# Escherichia coli pqqU (Pyrroloquinoline quinone transporter)

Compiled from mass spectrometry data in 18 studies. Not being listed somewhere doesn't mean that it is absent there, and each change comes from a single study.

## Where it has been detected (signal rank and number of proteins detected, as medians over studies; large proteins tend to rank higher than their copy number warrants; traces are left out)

• cultured cells (Escherichia coli with Escherichia virus T7) | no. 500 of 2700 (1 study)
• cultured cells | no. 1100 of 2100 (9 studies, middle half 690 to 1400)

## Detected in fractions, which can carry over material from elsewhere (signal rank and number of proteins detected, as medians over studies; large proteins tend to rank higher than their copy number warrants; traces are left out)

• cultured cells, membrane vesicles, gradient fraction 10 | no. 37 of 1100 (1 study)
• cultured cells, membrane vesicles | no. 43 of 1500 (1 study)
• cultured cells, membrane vesicles, gradient fraction 8 | no. 54 of 2000 (1 study)
• cultured cells, membrane vesicles, gradient fraction 11 | no. 81 of 1900 (1 study)
• cultured cells, membrane vesicles, gradient fraction 7 | no. 100 of 2000 (1 study)
• cultured cells, membrane vesicles, gradient fraction 6 | no. 170 of 2000 (1 study)
• cultured cells, membranes | no. 180 of 2000 (1 study)
• cultured cells, extracellular vesicles | no. 130 of 580 (1 study)
• cultured cells, membrane vesicles, gradient fraction 5 | no. 280 of 2000 (1 study)
• cultured cells, membrane vesicles, gradient fraction 4 | no. 430 of 2000 (1 study)

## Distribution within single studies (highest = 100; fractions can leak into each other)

• fractions of cultured cells: membrane vesicles 100, membrane vesicles, gradient fraction 10 98, membrane vesicles, gradient fraction 8 89, membrane vesicles, gradient fraction 11 67, down to membrane vesicles, gradient fraction 2 11

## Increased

• Escherichia coli W3110 Δrha cells carrying a rhamnose-inducible expression vector, grown in LB | periplasmic hGH production (Hbp signal peptide) vs empty vector | quantified only in Hbp-hGH (n=3)
• Escherichia coli K-12 cells growing in LB | 90 min outgrowth vs stationary phase (0 min) | quantified only in 90 min (n=2)
• Escherichia coli K-12 DH5α cells grown in M9LB medium | early stationary phase vs exponential phase | 2.2x (n=3)
• Escherichia coli ATCC 25922 grown to early stationary phase in Mueller-Hinton broth | nitroxoline-resistant mutant M1 vs wild type | 3.4x (n=4)
• Escherichia coli ATCC 25922 grown to early stationary phase in Mueller-Hinton broth | nitroxoline-resistant mutant M7 vs wild type | 3.5x (n=4)
• Escherichia coli ATCC 25922 grown to early stationary phase in Mueller-Hinton broth | nitroxoline-resistant mutant M10 vs wild type | 9.1x (n=4)
• Escherichia coli K-12 MG1655 cultures | lon E240K suppressor vs rnpA49 parent, both at 30 C | 2.1x (n=2)
• Escherichia coli K-12 MG1655 cultures | lon E240K suppressor vs rnpA49 parent, both at 40 C | 2.4x (n=2)
• Escherichia coli K-12 MG1655 cultures | 5x rnpA49 amplification vs rnpA49 parent, both at 40 C | 1.7x (n=2)
• Escherichia coli BW25113 cells grown in Mueller Hinton broth, exponential phase | tolC ybjP double deletion vs wild type, exponential phase | 1.7x (n=3)

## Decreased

• Escherichia coli K-12 cells | editing-deficient IleRS vs wild-type IleRS, both with clpB deletion and valine added | 1.5x (n=4)
• Escherichia coli K-12 cells | valine added vs no addition, editing-deficient IleRS with clpB deletion | 1.6x (n=4)
• Escherichia coli K-12 cells | norvaline added vs no addition, editing-deficient IleRS with clpB deletion | 1.6x (n=4)
• Escherichia coli K-12 DH5α cells grown in M9LB medium | exponential phase vs lag phase | 1.7x (n=3)
• Escherichia coli BLR(DE3) cells grown in Luria Bertani broth | stationary phase (22 h) vs exponential phase (3 h) | 5.9x (n=5)